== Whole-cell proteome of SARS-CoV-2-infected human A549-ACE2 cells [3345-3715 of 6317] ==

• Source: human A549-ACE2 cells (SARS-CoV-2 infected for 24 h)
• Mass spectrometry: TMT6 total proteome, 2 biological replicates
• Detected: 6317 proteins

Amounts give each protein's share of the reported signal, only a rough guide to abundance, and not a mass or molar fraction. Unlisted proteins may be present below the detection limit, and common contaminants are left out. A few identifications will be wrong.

SRGAP1 (SLIT-ROBO Rho GTPase-activating protein 1): 59 ppm; VPS28 (Vacuolar protein sorting-associated protein 28 homolog): 59 ppm; ORC3 (Origin recognition complex subunit 3): 59 ppm; BAD (Bcl2-associated agonist of cell death): 59 ppm; LTV1 (Protein LTV1 homolog): 59 ppm; BNIP2 (BCL2/adenovirus E1B 19 kDa protein-interacting protein 2): 59 ppm; PKD2 (Polycystin-2): 59 ppm; SOS1 (Son of sevenless homolog 1): 59 ppm; APC (Adenomatous polyposis coli protein): 59 ppm; GLYR1 (Glyoxylate reductase 1 homolog): 58 ppm; JAK1 (Tyrosine-protein kinase): 58 ppm; SPAST (Spastin): 58 ppm; MRPL43 (Large ribosomal subunit protein mL43): 58 ppm; DAB2 (Disabled homolog 2): 58 ppm; XYLB (Xylulose kinase): 58 ppm; TEAD1 (Transcriptional enhancer factor TEF-1): 58 ppm; CRLF3 (Cytokine receptor-like factor 3): 58 ppm; RICTOR (Rapamycin-insensitive companion of mTOR): 58 ppm; NDUFV2 (NADH dehydrogenase [ubiquinone] flavoprotein 2, mitochondrial): 58 ppm; ADAM17 (Disintegrin and metalloproteinase domain-containing protein 17): 58 ppm; ZNF579 (Zinc finger protein 579): 58 ppm; CHAF1A (Chromatin assembly factor 1 subunit A): 58 ppm.
SCO2 (Protein SCO2 homolog, mitochondrial): 58 ppm; PRKCD (Protein kinase C delta type): 58 ppm; ACTR1B (Beta-centractin): 58 ppm; NF2 (Merlin): 58 ppm; CYB5A (Cytochrome b5): 58 ppm; GSK3A (Glycogen synthase kinase-3 alpha): 58 ppm; COA3 (Cytochrome c oxidase assembly factor 3 homolog, mitochondrial): 58 ppm; MOCS3 (Adenylyltransferase and sulfurtransferase MOCS3): 58 ppm; UTP23 (rRNA-processing protein UTP23 homolog): 58 ppm; KAT7 (Histone acetyltransferase KAT7): 58 ppm; PYCR2 (Pyrroline-5-carboxylate reductase): 58 ppm; C1GALT1C1 (C1GALT1-specific chaperone 1): 58 ppm; MORC2 (ATPase MORC2): 58 ppm; NECAP2 (Adaptin ear-binding coat-associated protein 2): 58 ppm; SLAIN2 (SLAIN motif-containing protein 2): 58 ppm; AIDA (Axin interactor, dorsalization-associated protein): 58 ppm; OTUD6B (Ubiquitinyl hydrolase 1): 58 ppm; INTS7 (Integrator complex subunit 7): 58 ppm; NHERF2 (Na(+)/H(+) exchange regulatory cofactor NHE-RF2): 58 ppm; FAM98B (Protein FAM98B): 58 ppm; TMEM33 (Transmembrane protein 33): 58 ppm; SLC30A1 (Proton-coupled zinc antiporter SLC30A1): 58 ppm.
SIRT2 (NAD-dependent protein deacetylase sirtuin-2): 57 ppm; MAX (Protein max): 57 ppm; YEATS4 (YEATS domain-containing protein 4): 57 ppm; SLC16A3 (Monocarboxylate transporter 4): 57 ppm; PDE1C (Dual specificity calcium/calmodulin-dependent 3',5'-cyclic nucleotide phosphodiesterase 1C): 57 ppm; SLC22A3 (Solute carrier family 22 member 3): 57 ppm; YTHDF3 (YTH domain family, member 3, isoform CRA_a): 57 ppm; CFAP20 (Cilia- and flagella-associated protein 20): 57 ppm; PNPLA8 (Calcium-independent phospholipase A2-gamma): 57 ppm; SLC35B2 (Adenosine 3'-phospho 5'-phosphosulfate transporter 1): 57 ppm; UNC93B1 (Protein unc-93 homolog B1): 57 ppm; STXBP4 (Syntaxin-binding protein 4): 57 ppm; RILPL1 (RILP-like protein 1): 57 ppm; TGFBI (Transforming growth factor-beta-induced protein ig-h3): 57 ppm; MAP2K6 (Dual specificity mitogen-activated protein kinase kinase 6): 57 ppm; CGGBP1 (CGG triplet repeat-binding protein 1): 57 ppm; LSM1 (U6 snRNA-associated Sm-like protein LSm1): 57 ppm; UBE2K (Ubiquitin-conjugating enzyme E2 K): 57 ppm; LRP12 (Low-density lipoprotein receptor-related protein 12): 57 ppm; TSEN34 (tRNA-intron lyase): 57 ppm; GTF2H2C (General transcription factor IIH subunit 2-like protein): 57 ppm; PTPRF (Receptor-type tyrosine-protein phosphatase F): 57 ppm.
PPP6R1 (Serine/threonine-protein phosphatase 6 regulatory subunit 1): 57 ppm; MNAT1 (CDK-activating kinase assembly factor MAT1): 57 ppm; POGLUT2 (Protein O-glucosyltransferase 2): 57 ppm; SNX15 (Sorting nexin-15): 57 ppm; ERCC2 (General transcription and DNA repair factor IIH helicase subunit XPD): 57 ppm; UPP1 (Uridine phosphorylase 1): 57 ppm; MTRF1L (Peptide chain release factor 1-like, mitochondrial): 57 ppm; FN3K (Fructosamine-3-kinase): 57 ppm; ROR1 (Inactive tyrosine-protein kinase transmembrane receptor ROR1): 57 ppm; LGALS8 (Galectin-8): 56 ppm; NT5DC2 (5'-nucleotidase domain-containing protein 2): 56 ppm; HIP1R (Huntingtin-interacting protein 1-related protein): 56 ppm; RNPS1 (RNA-binding protein with serine-rich domain 1): 56 ppm; TDRD3 (Tudor domain-containing protein 3): 56 ppm; LYSMD2 (LysM and putative peptidoglycan-binding domain-containing protein 2): 56 ppm; VRK2 (Serine/threonine-protein kinase VRK2): 56 ppm; CCDC12 (Coiled-coil domain containing 12, isoform CRA_a): 56 ppm; TCIRG1 (V-type proton ATPase 116 kDa subunit a 3): 56 ppm; POLR2C (DNA-directed RNA polymerase II subunit RPB3): 56 ppm; FDX1 (Adrenodoxin, mitochondrial): 56 ppm; TAF2 (Transcription initiation factor TFIID subunit 2): 56 ppm; FBXO7 (F-box only protein 7): 56 ppm.
C1GALT1 (Glycoprotein-N-acetylgalactosamine 3-beta-galactosyltransferase 1): 56 ppm; NUP62 (Nuclear pore glycoprotein p62): 56 ppm; CASP7 (Caspase-7): 56 ppm; PEG10 (Retrotransposon-derived protein PEG10): 56 ppm; CENPE (Centromere-associated protein E): 56 ppm; RPRD1A (Regulation of nuclear pre-mRNA domain-containing protein 1A): 56 ppm; EXOC6B (Exocyst complex component): 56 ppm; LMF2 (Lipase maturation factor 2): 56 ppm; BRD7 (Bromodomain-containing protein 7): 56 ppm; PMS2 (Mismatch repair endonuclease PMS2): 56 ppm; CRELD2 (Protein disulfide isomerase CRELD2): 56 ppm; FAM210A (Protein FAM210A): 56 ppm; GLE1 (mRNA export factor GLE1): 56 ppm; FIS1 (Mitochondrial fission 1 protein): 56 ppm; VPS50 (Syndetin): 56 ppm; RPS6KB1 (Ribosomal protein S6 kinase beta-1): 56 ppm; CFDP1 (Craniofacial development protein 1): 56 ppm; LIN7C (Protein lin-7 homolog C): 56 ppm; SPAG7 (Sperm-associated antigen 7): 56 ppm; AGPAT3 (1-acyl-sn-glycerol-3-phosphate acyltransferase gamma): 56 ppm; CAMK1D (Calcium/calmodulin-dependent protein kinase type 1D): 56 ppm; CPNE2 (Copine-2): 55 ppm.
TNIP1 (TNFAIP3-interacting protein 1): 55 ppm; TUBGCP4 (Gamma-tubulin complex component 4): 55 ppm; POLE3 (DNA polymerase epsilon subunit 3): 55 ppm; ATG5 (Autophagy protein 5): 55 ppm; FUNDC2 (FUN14 domain-containing protein 2): 55 ppm; ZNF592 (Zinc finger protein 592): 55 ppm; ADGRG6 (Adhesion G-protein coupled receptor G6): 55 ppm; MVD (Diphosphomevalonate decarboxylase): 55 ppm; FARS2 (Phenylalanyl-tRNA synthetase): 55 ppm; RTN4RL2 (Reticulon-4 receptor-like 2): 55 ppm; COQ7 (5-demethoxyubiquinone hydroxylase, mitochondrial): 55 ppm; CAPN7 (Calpain-7): 55 ppm; NRBP1 (Nuclear receptor-binding protein): 55 ppm; TAB1 (TGF-beta-activated kinase 1 and MAP3K7-binding protein 1): 55 ppm; LZIC (Protein LZIC): 55 ppm; CHD8 (Chromodomain-helicase-DNA-binding protein 8): 55 ppm; RTCA (RNA 3'-terminal phosphate cyclase): 55 ppm; MTMR2 (Phosphatidylinositol-3,5-bisphosphate 3-phosphatase MTMR2): 55 ppm; RUFY2 (RUN and FYVE domain-containing protein 2): 55 ppm; NDC80 (Kinetochore protein NDC80 homolog): 55 ppm; THYN1 (Thymocyte nuclear protein 1): 55 ppm; APOO (MICOS complex subunit): 55 ppm.
GALNT10 (Polypeptide N-acetylgalactosaminyltransferase 10): 55 ppm; SYNM (Synemin): 55 ppm; EPM2AIP1 (EPM2A-interacting protein 1): 55 ppm; MACO1 (Macoilin): 55 ppm; PPFIBP2 (Liprin-beta-2): 55 ppm; MRPS25 (Small ribosomal subunit protein mS25): 55 ppm; MAP1LC3B2 (Microtubule-associated protein 1 light chain 3 beta 2): 55 ppm; SLX9 (Ribosome biogenesis protein SLX9 homolog): 55 ppm; LRSAM1 (E3 ubiquitin-protein ligase LRSAM1): 55 ppm; SPATA20 (Spermatogenesis-associated protein 20): 54 ppm; KIF22 (Kinesin-like protein): 54 ppm; CYFIP2 (Cytoplasmic FMR1-interacting protein 2): 54 ppm; NACC1 (Nucleus accumbens-associated protein 1): 54 ppm; COPS6 (COP9 signalosome complex subunit 6): 54 ppm; RAB3D (Ras-related protein Rab-3D): 54 ppm; CRYBG2 (Beta/gamma crystallin domain-containing protein 2): 54 ppm; ALDH3B1 (Aldehyde dehydrogenase family 3 member B1): 54 ppm; FUT8 (Alpha-(1,6)-fucosyltransferase): 54 ppm; CSRP2 (Cysteine and glycine-rich protein 2): 54 ppm; DDI2 (Protein DDI1 homolog 2): 54 ppm; SH3BP5L (SH3 domain-binding protein 5-like): 54 ppm; NOL10 (Nucleolar protein 10): 54 ppm.
APOOL (MICOS complex subunit MIC27): 54 ppm; ATP6AP1 (V-type proton ATPase subunit S1): 54 ppm; EPN2 (Epsin-2): 54 ppm; KIF3A (Kinesin-like protein): 54 ppm; HAGH (Hydroxyacylglutathione hydrolase, mitochondrial): 54 ppm; AKAP17A (A-kinase anchor protein 17A): 54 ppm; RPL37A (Large ribosomal subunit protein eL43): 54 ppm; LENG1 (Leukocyte receptor cluster member 1): 54 ppm; TTLL12 (Tubulin--tyrosine ligase-like protein 12): 54 ppm; PLCD3 (1-phosphatidylinositol 4,5-bisphosphate phosphodiesterase delta-3): 54 ppm; NARS2 (Asparaginyl-tRNA synthetase): 54 ppm; LRWD1 (Leucine-rich repeat and WD repeat-containing protein 1): 54 ppm; VMP1 (Vacuole membrane protein 1): 54 ppm; GPRC5A (Retinoic acid-induced protein 3): 54 ppm; TRABD (TraB domain-containing protein): 54 ppm; HSF1 (Heat shock factor protein 1): 54 ppm; PEX5 (Peroxisomal targeting signal 1 receptor): 54 ppm; TDP1 (Tyrosyl-DNA phosphodiesterase 1): 54 ppm; E9PCH4 (Rap guanine nucleotide exchange factor 6): 54 ppm; MPZL1 (Myelin protein zero-like protein 1): 54 ppm; OFD1 (Oral-facial-digital syndrome 1 protein): 54 ppm; LMTK2 (Serine/threonine-protein kinase LMTK2): 53 ppm.
MRPS6 (Small ribosomal subunit protein bS6m): 53 ppm; UBE2I (SUMO-conjugating enzyme UBC9): 53 ppm; NUDT3 (Diphosphoinositol polyphosphate phosphohydrolase 1): 53 ppm; NSMCE1 (Non-structural maintenance of chromosomes element 1 homolog): 53 ppm; HPF1 (Histone PARylation factor 1): 53 ppm; CCNH (Cyclin-H): 53 ppm; SCRN3 (Secernin-3): 53 ppm; LPCAT1 (Lysophosphatidylcholine acyltransferase 1): 53 ppm; XPR1 (Solute carrier family 53 member 1): 53 ppm; TMEM70 (Transmembrane protein 70, mitochondrial): 53 ppm; NDUFA4 (Cytochrome c oxidase subunit NDUFA4): 53 ppm; RAB4A (Ras-related protein Rab-4A): 53 ppm; CAMK2G (Calcium/calmodulin-dependent protein kinase): 53 ppm; STK39 (STE20/SPS1-related proline-alanine-rich protein kinase): 53 ppm; ELP3 (Elongator complex protein 3): 53 ppm; RTF2 (Replication termination factor 2): 53 ppm; USP48 (Ubiquitin carboxyl-terminal hydrolase 48): 53 ppm; LPCAT2 (Lysophosphatidylcholine acyltransferase 2): 53 ppm; TLK1 (Serine/threonine-protein kinase tousled-like 1): 53 ppm; PPIL3 (Peptidyl-prolyl cis-trans isomerase): 53 ppm; SYT1 (Synaptotagmin): 53 ppm; EXOSC3 (Exosome complex component RRP40): 53 ppm.
CYP51A1 (Lanosterol 14-alpha demethylase): 53 ppm; EXOSC6 (Exosome complex component MTR3): 53 ppm; ACSS2 (Acetyl-coenzyme A synthetase, cytoplasmic): 52 ppm; NOA1 (Nitric oxide-associated protein 1): 52 ppm; PRCP (Lysosomal Pro-X carboxypeptidase): 52 ppm; NTPCR (Cancer-related nucleoside-triphosphatase): 52 ppm; LYN (Tyrosine-protein kinase Lyn): 52 ppm; TRIM26 (Tripartite motif-containing protein 26): 52 ppm; QKI (KH domain-containing RNA-binding protein QKI): 52 ppm; MRPL20 (Large ribosomal subunit protein bL20m): 52 ppm; ARHGAP27 (Rho GTPase-activating protein 27): 52 ppm; MEF2D (Myocyte-specific enhancer factor 2D): 52 ppm; TK1 (Thymidine kinase, cytosolic): 52 ppm; CDCA8 (Borealin): 52 ppm; AVEN (Cell death regulator Aven): 52 ppm; MARCHF5 (E3 ubiquitin-protein ligase MARCHF5): 52 ppm; MYD88 (Myeloid differentiation primary response protein MyD88): 52 ppm; NDRG3 (N-myc downstream-regulated gene 3 protein): 52 ppm; ARMCX3 (Armadillo repeat-containing X-linked protein 3): 52 ppm; DMXL1 (DmX-like protein 1): 52 ppm; RELCH (RAB11-binding protein RELCH): 52 ppm; SLC12A9 (Solute carrier family 12 member 9): 52 ppm.
INTS11 (Integrator complex subunit 11): 52 ppm; PFDN1 (Prefoldin subunit 1): 52 ppm; AVL9 (Late secretory pathway protein AVL9 homolog): 52 ppm; TRIM5 (Tripartite motif-containing protein 5): 52 ppm; SLC19A1 (Reduced folate transporter): 52 ppm; ARHGEF11 (Rho guanine nucleotide exchange factor 11): 52 ppm; PGK2 (Phosphoglycerate kinase 2): 52 ppm; CD59 (CD59 glycoprotein): 52 ppm; EI24 (Etoposide-induced protein 2.4 homolog): 52 ppm; ATP2B4 (Plasma membrane calcium-transporting ATPase 4): 52 ppm; SLC25A5 (ADP/ATP translocase 2): 52 ppm; SCO1 (Protein SCO1 homolog, mitochondrial): 52 ppm; SRA1 (Steroid receptor RNA activator 1): 51 ppm; APP (Amyloid-beta precursor protein): 51 ppm; ATPAF2 (ATP synthase mitochondrial F1 complex assembly factor 2): 51 ppm; TTN (Titin): 51 ppm; USE1 (Vesicle transport protein USE1): 51 ppm; ANKZF1 (tRNA endonuclease ANKZF1): 51 ppm; A0A2R8Y455 (COMM domain-containing protein): 51 ppm; ARF6 (ADP-ribosylation factor 6): 51 ppm; ITCH (E3 ubiquitin-protein ligase): 51 ppm; SIRPA (Tyrosine-protein phosphatase non-receptor type substrate 1): 51 ppm.
USP19 (Ubiquitin carboxyl-terminal hydrolase 19): 51 ppm; ATAD1 (Outer mitochondrial transmembrane helix translocase): 51 ppm; DNAAF10 (Dynein axonemal assembly factor 10): 51 ppm; BDH2 (Dehydrogenase/reductase SDR family member 6): 51 ppm; HTRA2 (Serine protease HTRA2, mitochondrial): 51 ppm; HDAC6 (Protein deacetylase HDAC6): 51 ppm; LSM7 (U6 snRNA-associated Sm-like protein LSm7): 51 ppm; ARMC10 (Armadillo repeat-containing protein 10): 51 ppm; GLO1 (Lactoylglutathione lyase): 51 ppm; MVK (Mevalonate kinase): 51 ppm; UBAC2 (Ubiquitin-associated domain-containing protein 2): 51 ppm; IBTK (Inhibitor of Bruton tyrosine kinase): 51 ppm; NEBL (Nebulette): 51 ppm; LLGL1 (Lethal(2) giant larvae protein homolog 1): 51 ppm; POLR3C (DNA-directed RNA polymerase III subunit RPC3): 51 ppm; MAPK8 (Mitogen-activated protein kinase 8): 51 ppm; EDRF1 (Erythroid differentiation-related factor 1): 50 ppm; COQ5 (2-methoxy-6-polyprenyl-1,4-benzoquinol methylase, mitochondrial): 50 ppm; KIDINS220 (Kinase D-interacting substrate of 220 kDa): 50 ppm; GMPPB (Mannose-1-phosphate guanylyltransferase catalytic subunit beta): 50 ppm; C15orf40 (UPF0235 protein C15orf40): 50 ppm; FKBP11 (Peptidylprolyl isomerase): 50 ppm.
PML (Protein PML): 50 ppm; MRPS21 (Small ribosomal subunit protein bS21m): 50 ppm; SLC35F6 (Solute carrier family 35 member F6): 50 ppm; ORC6 (Origin recognition complex subunit 6): 50 ppm; PHC2 (Polyhomeotic-like protein 2): 50 ppm; FBXO3 (F-box only protein 3): 50 ppm; NFIC (Nuclear factor 1): 50 ppm; ANKRD28 (Serine/threonine-protein phosphatase 6 regulatory ankyrin repeat subunit A): 50 ppm; ZNF768 (Zinc finger protein 768): 50 ppm; ZC3HAV1L (Zinc finger CCCH-type antiviral protein 1-like): 50 ppm; RWDD1 (RWD domain-containing protein 1): 50 ppm; NDUFA11 (NADH dehydrogenase [ubiquinone] 1 alpha subcomplex subunit 11): 50 ppm; AFG2B (ATPase family gene 2 protein homolog B): 50 ppm; POFUT2 (GDP-fucose protein O-fucosyltransferase 2): 50 ppm; PCMT1 (Protein-L-isoaspartate O-methyltransferase): 50 ppm; CTU2 (Cytoplasmic tRNA 2-thiolation protein 2): 50 ppm; POP4 (Ribonuclease P protein subunit p29): 50 ppm; XXYLT1 (Xyloside xylosyltransferase 1): 50 ppm; CARS2 (Probable cysteine--tRNA ligase, mitochondrial): 50 ppm; FAM76B (Protein FAM76B): 50 ppm; REEP3 (Receptor expression-enhancing protein 3): 50 ppm; CBX8 (Chromobox protein homolog 8): 50 ppm.
TMEM126A (Transmembrane protein 126A): 50 ppm; PKP4 (Plakophilin-4): 50 ppm; CHUK (Inhibitor of nuclear factor kappa-B kinase subunit alpha): 50 ppm; HIRIP3 (HIRA-interacting protein 3): 50 ppm; EEFSEC (Selenocysteine-specific elongation factor): 50 ppm; PDE3A (cGMP-inhibited 3',5'-cyclic phosphodiesterase 3A): 50 ppm; FAHD2A (Oxaloacetate tautomerase FAHD2A, mitochondrial): 50 ppm; SLC1A4 (Neutral amino acid transporter A): 50 ppm; EML2 (Echinoderm microtubule-associated protein-like 2): 50 ppm; GCDH (Glutaryl-CoA dehydrogenase, mitochondrial): 50 ppm; RANBP10 (Ran-binding protein 10): 50 ppm; INTS6 (Integrator complex subunit 6): 50 ppm; UBE2N (Ubiquitin-conjugating enzyme E2 N): 49 ppm; RPS6KC1 (Non-specific serine/threonine protein kinase): 49 ppm; ATG9A (Autophagy-related protein 9A): 49 ppm; GCC1 (GRIP and coiled-coil domain-containing protein 1): 49 ppm; HDHD5 (Haloacid dehalogenase-like hydrolase domain-containing 5): 49 ppm; PNISR (Arginine/serine-rich protein PNISR): 49 ppm; SMARCD2 (SMARCD2 protein): 49 ppm; ALDOC (Fructose-bisphosphate aldolase C): 49 ppm; PIP4K2A (Phosphatidylinositol 5-phosphate 4-kinase type-2 alpha): 49 ppm; KIF16B (Kinesin-like protein KIF16B): 49 ppm.
H6PD (GDH/6PGL endoplasmic bifunctional protein): 49 ppm; EP300 (Histone acetyltransferase): 49 ppm; MACROH2A1 (Core histone macro-H2A.1): 49 ppm; ARHGAP29 (Rho GTPase-activating protein 29): 49 ppm; UBE3C (Ubiquitin-protein ligase E3C): 49 ppm; MBD2 (Methyl-CpG-binding domain protein 2): 49 ppm; GGA3 (ADP-ribosylation factor-binding protein GGA3): 49 ppm; TTC5 (Tetratricopeptide repeat protein 5): 49 ppm; BRCC3 (Lys-63-specific deubiquitinase BRCC36): 49 ppm; NME3 (Nucleoside diphosphate kinase 3): 49 ppm; NDUFB11 (NADH dehydrogenase [ubiquinone] 1 beta subcomplex subunit 11, mitochondrial): 49 ppm; TTI2 (TELO2-interacting protein 2): 49 ppm; NAV1 (Neuron navigator 1): 49 ppm; PHRF1 (PHD and RING finger domain-containing protein 1): 49 ppm; ARHGEF12 (Rho guanine nucleotide exchange factor 12): 49 ppm; COX14 (Cytochrome c oxidase assembly protein COX14): 49 ppm; SPG21 (Maspardin): 49 ppm; CEP97 (Centrosomal protein of 97 kDa): 49 ppm; DDX59 (Probable ATP-dependent RNA helicase DDX59): 49 ppm; MGA (MAX gene-associated protein): 49 ppm; LAMP2 (Lysosome-associated membrane glycoprotein 2): 49 ppm; ABHD16A (Alpha/beta hydrolase domain-containing protein 16A): 49 ppm.
SH3BP4 (SH3 domain-binding protein 4): 49 ppm; BRD2 (Bromodomain-containing protein 2): 49 ppm; ALG5 (Dolichyl-phosphate beta-glucosyltransferase): 49 ppm; NDUFA7 (NADH dehydrogenase [ubiquinone] 1 alpha subcomplex subunit 7): 49 ppm; ENDOD1 (Endonuclease domain-containing 1 protein): 49 ppm; ZMYM2 (Zinc finger MYM-type protein 2): 49 ppm; TMCC1 (Transmembrane and coiled-coil domains protein 1): 48 ppm; PIEZO1 (Piezo-type mechanosensitive ion channel component 1): 48 ppm; MINPP1 (Multiple inositol polyphosphate phosphatase 1): 48 ppm; PRORP (Mitochondrial ribonuclease P catalytic subunit): 48 ppm; MAN1B1 (Endoplasmic reticulum mannosyl-oligosaccharide 1,2-alpha-mannosidase): 48 ppm; OTUD7B (OTU domain-containing protein 7B): 48 ppm; ANK3 (Ankyrin-3): 48 ppm; CDK5 (Cyclin-dependent kinase 5): 48 ppm; SMAP1 (Stromal membrane-associated protein 1): 48 ppm; ALG2 (Alpha-1,3/1,6-mannosyltransferase ALG2): 48 ppm; GULP1 (PTB domain-containing engulfment adapter protein 1): 48 ppm; LLPH (Protein LLP homolog): 48 ppm; CASKIN2 (Caskin-2): 48 ppm; VPS18 (Vacuolar protein sorting-associated protein 18 homolog): 48 ppm; KCTD9 (BTB/POZ domain-containing protein KCTD9): 48 ppm; NDUFA8 (NADH dehydrogenase [ubiquinone] 1 alpha subcomplex subunit 8): 48 ppm.
MRPL9 (Large ribosomal subunit protein bL9m): 48 ppm; CDC37L1 (Hsp90 co-chaperone Cdc37-like 1): 48 ppm; TBC1D20 (TBC1 domain family member 20): 48 ppm; MOCS2 (Molybdopterin synthase catalytic subunit): 48 ppm; R3HCC1L (Coiled-coil domain-containing protein R3HCC1L): 48 ppm; INTS2 (Integrator complex subunit 2): 48 ppm; ANKMY2 (Ankyrin repeat and MYND domain-containing protein 2): 48 ppm; NCOA3 (Nuclear receptor coactivator 3): 48 ppm; MARS2 (Methionine--tRNA ligase, mitochondrial): 48 ppm; GCFC2 (Intron Large complex component GCFC2): 48 ppm; ARIH1 (E3 ubiquitin-protein ligase ARIH1): 48 ppm; PLIN2 (Perilipin-2): 48 ppm; SUMF2 (Inactive C-alpha-formylglycine-generating enzyme 2): 48 ppm; ENOSF1 (Mitochondrial enolase superfamily member 1): 48 ppm; CWC27 (Spliceosome-associated protein CWC27 homolog): 48 ppm; GPS2 (G protein pathway suppressor 2): 48 ppm; VPS72 (Vacuolar protein sorting-associated protein 72 homolog): 48 ppm; NHSL3 (NHS-like protein 3): 48 ppm; DCAF7 (DDB1- and CUL4-associated factor 7): 48 ppm.